## CAVIN3 – Caveolae associated protein 3, Sus scrofa [F1RMM0]

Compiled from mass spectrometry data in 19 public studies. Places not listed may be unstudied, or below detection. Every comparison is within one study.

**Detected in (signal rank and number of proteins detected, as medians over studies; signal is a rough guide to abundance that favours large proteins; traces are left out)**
- breast | no. 210 of 2200 (1 study)
- lung | no. 290 of 2800 (2 studies, 270 to 320)
- endometrium | no. 600 of 5100 (1 study)
- lung lower lobe | no. 500 of 3200 (1 study)
- longissimus dorsi muscle | no. 720 of 5100 (1 study)
- right atrium | no. 820 of 5200 (1 study)
- left atrium | no. 830 of 5200 (1 study)
- lung upper lobe | no. 620 of 2900 (1 study)
- small intestine submucosa | no. 480 of 1300 (1 study)
- right ventricle | no. 970 of 5000 (1 study)
- lung | no. 920 of 4200 (2 studies, 860 to 990)
- skeletal muscle | no. 920 of 3000 (1 study)
- left ventricle | no. 1200 of 5000 (1 study)
- artery | no. 890 of 2100 (1 study)
- glomerulus | no. 880 of 1400 (1 study)
- heart left ventricle | no. 1400 of 3500 (1 study)
- vocal fold | no. 980 of 1600 (1 study)
- heart | no. 1200 of 2400 (1 study)
- fermented sausage (Sus scrofa with Lactococcus lactis) | no. 1200 of 1900 (1 study)
- anterior pituitary cells | no. 3400 of 6400 (1 study)
- pancreas | no. 3800 of 6500 (2 studies, 3300 to 4200)

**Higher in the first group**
- backfat of Ningxiang barrow pigs | 360 days vs 60 days of age | 1.6x (n=3)